Homo sapiens AKR1B15 (Aldo-keto reductase family 1 member B15)

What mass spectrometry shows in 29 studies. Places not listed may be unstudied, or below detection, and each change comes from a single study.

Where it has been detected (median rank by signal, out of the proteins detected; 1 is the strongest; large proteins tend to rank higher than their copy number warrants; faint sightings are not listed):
  organotypic epidermis; no. 220 of 6700 (1 study)
  placenta; no. 170 of 2500 (1 study)
  adrenal gland; no. 330 of 4900 (2 studies, 54 to 610)
  transplanted colon organoids; no. 400 of 6700 (1 study)
  neuroblastoma cells; no. 160 of 800 (1 study)
  frontal cortex; no. 460 of 5300 (2 studies, 250 to 680)
  pheochromocytoma cells; no. 460 of 3600 (1 study)
  gastric tumor tissue immune cells; no. 310 of 1600 (1 study)
  endometrium; no. 500 of 4000 (1 study)
  tumor interstitial fluid; no. 400 of 2200 (1 study)
  medulla oblongata; no. 480 of 2900 (1 study)
  anus; no. 460 of 2600 (1 study)
  occipital cortex; no. 590 of 3800 (1 study)
  thyroid; no. 640 of 2200 (1 study)
  nasal secretions; no. 510 of 1400 (1 study)
  gastric tumor stroma; no. 560 of 1500 (1 study)
  gastric tumor tissue; no. 570 of 1500 (1 study)
  breast; no. 1300 of 7300 (1 study)
  temporal lobe; no. 1100 of 3800 (1 study)
  parietal cortex; no. 1100 of 3700 (1 study)
  myotubes; no. 1400 of 4800 (1 study)
  mobilized peripheral blood CD34+ cells; no. 2000 of 8300 (1 study)
  urinary bladder; no. 1100 of 1600 (1 study)
  skeletal muscle; no. 1600 of 3500 (2 studies, 150 to 3100)
  hCMEC/D3 cells; no. 1700 of 3200 (1 study)
  leukemic stem/progenitor cells; no. 2900 of 7800 (1 study)
  SK-OV-3 cells; no. 3400 of 4800 (1 study)
  placenta barrier model; no. 4100 of 7000 (1 study)
  MIA PaCa-2 cells; no. 3500 of 5100 (1 study)
  colon organoids; no. 4900 of 7400 (1 study)
  Merkel cell carcinoma xenograft tumor (Homo sapiens with Mus musculus); no. 6100 of 11000 (1 study)
  mammary xenograft tumor (Homo sapiens with Mus musculus); no. 5700 of 8300 (1 study)

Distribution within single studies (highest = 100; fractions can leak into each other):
  biliary tract cancer cell lines 100, kidney cancer cell lines 82, thyroid cancer cells 36, esophagus cancer cell lines 26, down to endometrium cancer cell lines 5
  NCI-H1437 cells culture medium 100, NCI-H1975 cells culture medium 4, NCI-H23 cells culture medium 3
  gastric tumor tissue immune cells 100, gastric tumor stroma 61, gastric tumor tissue 47
  fractions of HEK293T cells: whole 100, microsomes 69, REEP5-positive ER membrane vesicles 48

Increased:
  actinomycin D + nutlin-3a vs untreated [human A549 lung carcinoma cells (lysate)]: quantified only in actinomycin D + nutlin-3a (n=3)
  imatinib-resistant ImR vs parental K562, both drug-free [human K562 chronic myeloid leukemia cells and their imatinib-resistant derivative ImR]: 10× (n=4)
  IGF1 supplementation vs none, day 9 of differentiation [primary human myotubes differentiated in culture from skeletal muscle myoblasts in serum-free medium]: 1.6× (n=4)
  day 10 vs day 1 of differentiation, with IGF1 [primary human myotubes differentiated in culture from skeletal muscle myoblasts in serum-free medium]: 1.8× (n=4)

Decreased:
  EBV infection (2 days) vs uninfected [primary B cells isolated from human peripheral blood and cultured]: 1.7× (n=3)
  EBV infection (4 days) vs uninfected [primary B cells isolated from human peripheral blood and cultured]: 1.8× (n=3)
  EBV infection (7 days) vs uninfected [primary B cells isolated from human peripheral blood and cultured]: 1.9× (n=3)
  EBV infection (14 days) vs uninfected [primary B cells isolated from human peripheral blood and cultured]: 1.9× (n=3)
  Ngn2-induced neurons (18 days) vs hiPSCs [human hiPSC-derived Ngn2-induced neurons vs human hiPSCs]: 6.7× (n=2)
  palbociclib (7 days) vs DMSO [serum-free culture medium of human MDA-MB-231 breast cancer cells]: 1.6× (n=3)

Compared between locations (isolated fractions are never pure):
  microsomes vs cell lysate [human HEK293T cells expressing cleavable epitope-tagged REEP5]: 1.5× lower (n=3)